Title: CTSO, Pept_C1 domain-containing protein in Gallus gallus

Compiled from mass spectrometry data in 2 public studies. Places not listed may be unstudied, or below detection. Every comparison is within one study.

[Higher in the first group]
• day 15 vs day 1 of chondrogenic culture [chondrogenic micromass cultures from chicken embryonic limb bud chondroprogenitor cells]: 2.1x (n=3)
• day 6 vs day 1 of chondrogenic culture [chondrogenic micromass cultures from chicken embryonic limb bud chondroprogenitor cells]: 2.4x (n=3)

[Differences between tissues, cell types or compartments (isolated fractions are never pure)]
• migrasomes (collagen) vs cell body [Gallus gallus embryo cells]: 2.4x higher (n=3)
• migrasomes (trypsin) vs cell body [Gallus gallus embryo cells]: 2.4x higher (n=2)